**FGD3 FYVE, RhoGEF and PH domain-containing protein 3, Homo sapiens**

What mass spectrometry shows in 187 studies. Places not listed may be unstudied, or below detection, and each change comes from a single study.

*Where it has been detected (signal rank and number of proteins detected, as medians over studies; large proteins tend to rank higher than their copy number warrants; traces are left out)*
  naive T cells	#740 of 5400 (1 study)
  hematopoietic stem cells	#670 of 3500 (1 study)
  memory T cells	#870 of 5500 (1 study)
  JJN-3 cells	#1200 of 8400 (1 study)
  OPM-2 cells	#1200 of 8100 (1 study)
  blood neutrophils	#860 of 3500 (10 studies, middle half 680 to 1000)
  LP-1 cells	#1300 of 8100 (1 study)
  blood platelets	#970 of 3700 (2 studies, 950 to 980)
  neutrophils	#930 of 2900 (5 studies, 630 to 1300)
  vertebra bone marrow	#1300 of 5400 (1 study)
  chronic lymphocytic leukemia cells	#1100 of 3800 (3 studies, 920 to 1500)
  CD3+ T cells	#1000 of 3100 (1 study)
  imBMEP-A cells	#1100 of 3500 (1 study)
  platelets	#1100 of 3500 (3 studies, 970 to 2800)
  peripheral blood mononuclear cells	#1500 of 5900 (5 studies, 1400 to 1600)
  THP-1 macrophages (Homo sapiens with Vaccinia virus)	#1700 of 7200 (1 study)
  pelvis bone marrow	#1500 of 5500 (1 study)
  RS4;11 cells	#1600 of 5800 (1 study)
  CD4+CCR6+ T cells	#1500 of 5000 (1 study)
  bone marrow plasma cells	#1700 of 5900 (1 study)
  CD34+ hematopoietic stem/progenitor cells	#1900 of 7000 (1 study)
  conventional CD4+ T cells	#1300 of 3000 (1 study)
  MOLT-4 cells	#1700 of 5600 (2 studies, 1300 to 2200)
  monocytes	#1300 of 2800 (3 studies, 970 to 1900)
  regulatory T cells	#1300 of 3100 (1 study)
  induced regulatory T cells	#1400 of 3500 (1 study)
  umbilical cord blood	#1100 of 2200 (1 study)
  bronchoalveolar lavage fluid	#1700 of 4600 (1 study)
  iPSC-derived microglia	#2000 of 6700 (2 studies, 1900 to 2200)
  leukemic stem/progenitor cells	#2200 of 7800 (1 study)
  activated CD4+ T cells	#1500 of 3400 (1 study)
  low-density neutrophils	#1500 of 3200 (1 study)
  BT-20 cells	#2300 of 8100 (1 study)
  melanoma	#2200 of 7300 (1 study)
  OCI-AML2 cells	#1800 of 4400 (2 studies, 1200 to 2300)
  mobilized peripheral blood CD34+ cells	#2500 of 8300 (1 study)
  intermediate monocytes	#1700 of 4100 (1 study)
  OCI-Ly1 cells	#2500 of 7900 (1 study)
  MV4-11 cells	#2300 of 6700 (5 studies, 2100 to 3500)
  OCI-AML3 cells	#1800 of 4300 (3 studies, 1600 to 2200)
  vertebra	#2100 of 5700 (1 study)
  OCI-AML5 cells	#2200 of 5900 (1 study)
  pelvis	#2100 of 5400 (1 study)
  monocyte-derived macrophages	#2200 of 5700 (3 studies, 2100 to 3300)
  KG-1 cells	#2300 of 6000 (1 study)
  kidney	#1600 of 2900 (1 study)
  ML-2 cells	#2300 of 5800 (1 study)
  SCC61 cells	#1800 of 3300 (1 study)
  NB4 cells	#2200 of 4900 (2 studies, 2000 to 2300)
  Mono-Mac-6 cells	#2400 of 6000 (1 study)
  MM6 cells	#2400 of 5900 (1 study)
  breast tumor	#2200 of 4900 (1 study)
  gingival crevicular fluid (Homo sapiens with microbial community)	#1500 of 2500 (1 study)
  Kasumi-1 cells	#2100 of 4500 (3 studies, 1700 to 2400)
  colon	#2200 of 4800 (1 study)
  lymphoma cell lines	#3100 of 9100 (1 study)
  thymus	#1800 of 3100 (1 study)
  T cells	#2000 of 3700 (5 studies, 1200 to 2300)
  JeKo-1 cells	#2400 of 5500 (1 study)
  Jurkat cells	#2600 of 6500 (9 studies, middle half 2500 to 2900)
  CD8+ T cell clones	#1800 of 2800 (1 study)
  AML cells	#2500 of 5800 (4 studies, 1800 to 3000)
  peripheral blood leukemia cells	#2500 of 5600 (3 studies, 2300 to 2500)
  ALL-SIL cells	#1900 of 3300 (1 study)
  colorectal cancer organoids	#2700 of 6200 (1 study)
  monocytes (Homo sapiens with Zika virus)	#1800 of 2800 (1 study)
  KG-1a cells	#2600 of 6000 (1 study)
  NCI-H929 cells	#3200 of 8500 (1 study)
  AML blasts	#2600 of 5800 (2 studies, 2300 to 3000)
  LS1034 cells	#3100 of 7900 (1 study)
  HEL cells	#2600 of 5500 (1 study)
  SEM cells	#3200 of 8100 (1 study)
  CD4+ T cells	#3200 of 7700 (2 studies, 2900 to 3500)
  THP-1 macrophages	#2600 of 5200 (8 studies, middle half 2100 to 2900)
  MUTZ-3 cells	#2400 of 4200 (1 study)
  HPB-ALL cells	#2100 of 3200 (1 study)
  SKM-1 cells	#2900 of 6000 (1 study)
  AMO-1 cells	#2300 of 3900 (2 studies, 1400 to 3300)
  peripheral blood AML blasts	#2800 of 5500 (1 study)
  MOLM-13 cells	#3300 of 7600 (2 studies, 2200 to 4300)
  PLB-985 cells	#2900 of 5900 (1 study)
  CD4+ CAR-T cells	#2700 of 5100 (1 study)
  CD8+ CAR-T cells	#3000 of 6400 (1 study)
  urinary bladder	#2600 of 4600 (1 study)
  MM.1S cells	#3000 of 5900 (7 studies, 2600 to 3600)
  skull bone marrow	#2600 of 4300 (1 study)
  LOUCY cells	#2400 of 3600 (1 study)
  SIG-M5 cells	#3000 of 5800 (1 study)
  blood	#2300 of 3400 (1 study)
  THP-1 cells	#3100 of 6100 (9 studies, middle half 2600 to 3300)
  PL-21 cells	#3100 of 5700 (1 study)
  EOL-1 cells	#3100 of 5900 (1 study)
  macrophages	#2500 of 3900 (1 study)
  VL-17A cells	#3200 of 6100 (1 study)
  U1 cells (Homo sapiens with Human immunodeficiency virus 1)	#3300 of 6400 (1 study)
  HL-60 cells	#3100 of 5700 (3 studies, 2400 to 3200)
  MEG-01 cells	#3600 of 7400 (1 study)
  HEL92.1.7 cells	#3200 of 5800 (1 study)
  U-937 cells	#3200 of 5800 (3 studies, 1800 to 3300)
  T2 cells	#2900 of 4700 (1 study)
  peripheral blood leukocytes	#2700 of 4100 (1 study)
  skull	#3100 of 5100 (1 study)
  Ramos cells	#3500 of 6700 (2 studies, 2900 to 4100)
  SW620 cells	#3700 of 6800 (3 studies, 3000 to 5500)
  Panc 10.05 cells	#3300 of 5500 (1 study)
  KBM-7 cells	#3900 of 7500 (1 study)
  T-ALL cells	#3900 of 7500 (1 study)
  iPSC-derived neural cells	#4200 of 8300 (1 study)
  SD-1 cells	#3500 of 5700 (1 study)
  OECM-1 cells	#3800 of 6700 (1 study)
  MCF-7 cells	#4100 of 7400 (1 study)
  HPAC cells	#3800 of 6100 (1 study)
  NCI-H292 cells	#3700 of 6000 (1 study)
  microglia	#4100 of 7200 (1 study)
  patient-derived tumoroids	#4000 of 6600 (1 study)
  SET-2 cells	#3800 of 5900 (1 study)
  gastric cancer cell lines	#4300 of 7500 (1 study)
  germinal vesicle oocytes	#3900 of 6000 (1 study)
  2-cell embryo	#3900 of 6100 (1 study)
  MDA-MB-468 cells	#4800 of 8800 (2 studies, 4500 to 5100)
  IMR-90 cells	#4400 of 7500 (1 study)
  head and neck squamous cell carcinoma tumor	#4900 of 9200 (1 study)
  colorectal tumor	#5400 of 10000 (1 study)
  DLD-1 cells	#5300 of 9300 (2 studies, 5100 to 5600)
  iPSC-derived neuronal cells	#4900 of 7600 (1 study)
  MCF7 and T47D cells	#4800 of 7400 (1 study)
  iPSC-derived macrophages	#5400 of 9100 (1 study)
  HT-29 cells	#5700 of 9400 (2 studies, 5600 to 5800)
  mesenchymal stem cells	#5100 of 7500 (1 study)
  Huh7 cells	#6100 of 11000 (1 study)
  NCI-H660 cells	#5800 of 9500 (1 study)
  HEK293 cells	#6400 of 11000 (1 study)
  HMy2.C1R cells	#5400 of 7700 (1 study)
  RC-K8 cells	#5500 of 7800 (1 study)
  cultured cancer cells	#5700 of 8300 (1 study)
  iPSC-derived dopaminergic neurons	#5800 of 8800 (1 study)
  NALM-6 cells	#5600 of 8100 (1 study)
  HCT116 cells	#7000 of 11000 (1 study)

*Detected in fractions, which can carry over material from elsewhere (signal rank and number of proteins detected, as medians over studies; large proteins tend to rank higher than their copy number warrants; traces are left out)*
  IMR-90 cells, insoluble fraction	#2100 of 7300 (1 study)

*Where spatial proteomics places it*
  cytoplasm	liver

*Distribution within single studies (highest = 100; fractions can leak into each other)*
  haematopoietic and lymphoid cancer cell lines 100, large intestine cancer cell lines 28, esophagus cancer cell lines 28, upper aerodigestive tract cancer cell lines 20, down to pleura cancer cell lines 5
  SK-BR-3 cells 100, HCC1937 cells 99, HCC1954 cells 78, LCC2 cells 76, down to BT-549 cells 46
  BT-20 cells 100, HCC1143 cells 81, T47D cells 66, HCC1419 cells 62, down to MDA-MB-157 cells 47
  HCC1937 cells 100, MDA-MB-468 cells 50, HCC2157 cells 27, HCC1599 cells 22, down to BT-549 cells 19
  RS4;11 cells 100, MV4-11 cells 68, OCI-AML3 cells 64, OCI-AML5 cells 62, down to ME-1 cells 13
  COG-LL-394h cells 100, COG-LL-355h cells 86, Kasumi-10 cells 78, COG-LL-319h cells 75, down to REH cells 15
  Jurkat cells 100, HEK293T cells 18, SK-N-AS cells 12, CAL-33 cells 9

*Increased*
  human A431 epidermoid carcinoma cells; gefitinib (48 h) vs untreated, both with control siRNA: 1.4-fold (n=3)
  human A431 epidermoid carcinoma cells; gefitinib (48 h) vs untreated, both with BCL6 siRNA: 1.4-fold (n=3)
  chromatin fraction of human BLaER1 cells; 24 h after induction vs uninduced, both DMSO vehicle: 2-fold (n=3)
  human Calu-3 lung adenocarcinoma cells; alpha variant SARS-CoV-2 (7 days) vs not infected: 1.4-fold (n=3)
  chronically stimulated human primary CD8+ T cells expanded in culture; TWS119 (7 µmol/L) vs DMSO: 3.1-fold (n=3)
  human HL-60 clone 15 cells; sodium butyrate (0.5 mM, 5 days) vs undifferentiated: 1.5-fold (n=4)
  NP-40-insoluble fraction of human IMR90 lung fibroblasts; replicative senescent vs proliferative: 1.8-fold (n=4)
  human hiPSC-derived Ngn2-induced neurons vs human hiPSCs; Ngn2-induced neurons (18 days) vs hiPSCs: 4.5-fold (n=2)
  H9 human embryonic stem cells differentiating into induced neurons by NGN2 induction; day 2 vs day 0 of neuronal differentiation: 1.7-fold (n=2)
  H9 human embryonic stem cells differentiating into induced neurons by NGN2 induction; day 4 vs day 0 of neuronal differentiation: 1.4-fold (n=2)
  H9 human embryonic stem cells differentiating into induced neurons by NGN2 induction; day 6 vs day 0 of neuronal differentiation: 2.6-fold (n=2)
  H9 human embryonic stem cells differentiating into induced neurons by NGN2 induction; day 8 vs day 0 of neuronal differentiation: 3.8-fold (n=2); this study has 2 more such comparisons
  human induced pluripotent stem cells differentiated into keratinocytes in culture; day 17 of differentiation vs day 0: quantified only in Day 17 (n=5)
  human MCF7 breast cancer cells; tamoxifen-resistant (TAMR) vs parental, both serum-starved and unstimulated: quantified only in TAMR 0 min (n=3)
  human MCF7 breast cancer cells; tamoxifen-resistant (TAMR) cells with 4-hydroxytamoxifen vs parental cells in normal medium: quantified only in TAMR (n=3)
  human ReNcell neural stem cells differentiated into neurons; day 3 vs day 0 of neuronal induction, 2D culture: 4-fold (n=2)
  human ReNcell neural stem cells differentiated into neurons; day 8 vs day 0 of neuronal induction, 2D culture: 3.6-fold (n=2)
  human ReNcell neural stem cells differentiated into neurons; day 18 vs day 0 of neuronal induction, 2D culture: 2.3-fold (n=2)
  human ReNcell neural stem cells differentiated into neurons; day 3 vs day 0 of neuronal induction, 3D culture: 2.4-fold (n=2); this study has 2 more such comparisons
  human SEM B-cell acute lymphoblastic leukemia cells carrying an auxin-inducible degron on CTCF; CTCF degradation by IAA (48 h) vs untreated: 1.4-fold (n=3)
  human SW620 colorectal adenocarcinoma cells vs human SW480 colorectal adenocarcinoma cells; SW620 vs SW480 cells: 1.8-fold (n=3)

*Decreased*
  primary B cells isolated from human peripheral blood and cultured; EBV infection (2 days) vs uninfected: 2-fold (n=3)
  primary B cells isolated from human peripheral blood and cultured; EBV infection (4 days) vs uninfected: 2.7-fold (n=3)
  primary B cells isolated from human peripheral blood and cultured; EBV infection (7 days) vs uninfected: 2.7-fold (n=3)
  primary B cells isolated from human peripheral blood and cultured; EBV infection (14 days) vs uninfected: 2.9-fold (n=3)
  primary B cells isolated from human peripheral blood and cultured; EBV infection (28 days) vs uninfected: 3.3-fold (n=3)
  primary chronic lymphocytic leukemia B cells from peripheral blood of patients, cultured ex vivo; 24 h after BCR stimulation vs before stimulation: 1.6-fold (n=6)
  primary chronic lymphocytic leukemia B cells from peripheral blood of patients, cultured ex vivo; 48 h after BCR stimulation vs before stimulation: 2-fold (n=6)
  primary chronic lymphocytic leukemia B cells from peripheral blood of patients, cultured ex vivo; 96 h after BCR stimulation vs before stimulation: 2.6-fold (n=6)
  goblet cells of human colon organoids grown in vitro vs stem cells of human colon organoids grown in vitro; goblet cells vs stem cells: 1.6-fold (n=3)
  FACS-sorted erythroid cells from in vitro differentiation of human CD34+ hematopoietic stem and progenitor cells; polychromatophilic stage vs late basophilic stage: 7.5-fold (n=4)
  monocyte-derived myeloid cells from healthy human blood donors vs monocytes from healthy human blood donors; M1 macrophages vs monocytes: quantified only in Monocytes (n=3)
  IL-2 expanded human MAIT cells isolated from blood and cultured; stimulation (anti-CD3/CD28, IL-12, IL-18, 18 h) vs IL-2 only: 1.8-fold (n=4)
  human MHH-ES-1 Ewing sarcoma cells with doxycycline-inducible EWSR1-FLI1 shRNA; doxycycline-induced EWSR1-FLI1 knockdown vs untreated: 3.6-fold (n=3)
  in vitro differentiated human SGBS adipocytes; 10 µM TBBPA vs DMSO (8 days): 3.4-fold (n=4)
  in vitro differentiated human SGBS adipocytes; 10 µM TCBPA vs DMSO (8 days): 2-fold (n=4)
  human SKBR3 cells; 10-fold excess cysteine vs complete medium (24 h): 2.1-fold (n=3)
  in vitro stimulated primary human T cells; chronic vs acute stimulation at day 6: 3-fold (n=3)
  in vitro stimulated primary human T cells; chronic vs acute stimulation at day 8: 4-fold (n=3)
  PMA-differentiated human THP-1 macrophages; M2-like polarization (IL-4 + IL-13) vs M0 macrophages: 1.5-fold (n=3)

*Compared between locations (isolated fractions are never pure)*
  Homo sapiens CD4+ T cells; nucleus vs cytosol, resting cells: 3-fold lower (n=3)
  Homo sapiens CD4+ T cells; membrane/organelle fraction vs cytosol, resting cells: 2.4-fold lower (n=3)
  Homo sapiens; low-density vs normal-density neutrophils, both from G-CSF-treated donors: 2.9-fold lower (n=6)
  Homo sapiens; skull vs vertebra: 1.6-fold lower (n=15)

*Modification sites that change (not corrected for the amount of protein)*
  S128 phosphorylation (Q5JSP0): washed blood platelets from healthy adult volunteers; CRP-XL (10 µg/ml, 5 min) vs resting: 1.5-fold lower (n=5)
  S128 phosphorylation (Q5JSP0): human NCI-H358 lung cancer cells; MRTX1257 (72 h) vs DMSO: 4.4-fold higher (n=4)
  S128 phosphorylation (Q5JSP0): human Jurkat T cells; activation for 6 h vs unstimulated: 2.1-fold lower (n=3)
  S128 phosphorylation (Q5JSP0): human MCF7 breast cancer cells; tamoxifen-resistant (TAMR) vs parental, both serum-starved and unstimulated: 22-fold higher (n=3)
  S128 phosphorylation (Q5JSP0): human OE19 oesophageal adenocarcinoma cells; lapatinib (24 h) vs DMSO: 1.7-fold higher (n=3)
  S128 phosphorylation (Q5JSP0): human OVCAR5 ovarian cancer cells; cisplatin for 24 h vs untreated, V5-CT45 cells: 2.9-fold higher (n=4)
  S446 phosphorylation (Q5JSP0): human BL-2 Burkitt lymphoma cells; 30 min anti-IgM stimulation vs unstimulated, both with DMSO solvent: 1.5-fold higher (n=2)
  S547 phosphorylation (Q5JSP0): human BL-2 Burkitt lymphoma cells; 30 min anti-IgM stimulation vs unstimulated, both with DMSO solvent: 1.9-fold higher (n=2)
  S547 phosphorylation (Q5JSP0): human DLD-1 cells; 10% serum (10 min) vs untreated: 7-fold lower (n=4)
  S547 phosphorylation (Q5JSP0): human NCI-H358 lung cancer cells; MRTX1257 (72 h) vs DMSO: 3.1-fold higher (n=4)
  S547 phosphorylation (Q5JSP0): human Jurkat T cells; activation for 15 min vs unstimulated: 2.1-fold higher (n=3)
  S547 phosphorylation (Q5JSP0): human Jurkat T cells; activation for 6 h vs unstimulated: 1.9-fold higher (n=3)
  S547 phosphorylation (Q5JSP0): human Jurkat T cells; activation for 18 h vs unstimulated: 2.1-fold higher (n=3)
  S547 phosphorylation (Q5JSP0): human MM.1S multiple myeloma cells; 18 nM carfilzomib (24 h) vs DMSO: 29-fold higher (n=3)
  S547 phosphorylation (Q5JSP0): human skin-derived mast cells cultured from skin; SCF (30 min) vs untreated: 2.2-fold higher (n=3)
  S547 phosphorylation (Q5JSP0): human skin-derived mast cells cultured from foreskin tissue; SCF (30 min) vs untreated: 2.2-fold higher (n=3)
  S56 phosphorylation (Q5JSP0): washed blood platelets from healthy adult volunteers; CRP-XL (10 µg/ml, 5 min) vs resting: 1.3-fold lower (n=5)
  S56 phosphorylation (Q5JSP0): CMAS knockout THP-1 macrophages stimulated with LPS; lipid-tethered Siglec-9 glycopolypeptide vs vehicle, both with LPS for 5 min: 2-fold higher (n=3)
  T597 phosphorylation (Q5JSP0): human BL-2 Burkitt lymphoma cells; 30 min anti-IgM stimulation vs unstimulated, both with DMSO solvent: 1.6-fold higher (n=2)
  T9 phosphorylation (Q5JSP0): human skin-derived mast cells cultured from skin; SCF (30 min) vs untreated: 1.6-fold lower (n=3)
  T9 phosphorylation (Q5JSP0): human skin-derived mast cells cultured from foreskin tissue; SCF (30 min) vs untreated: 1.6-fold lower (n=3)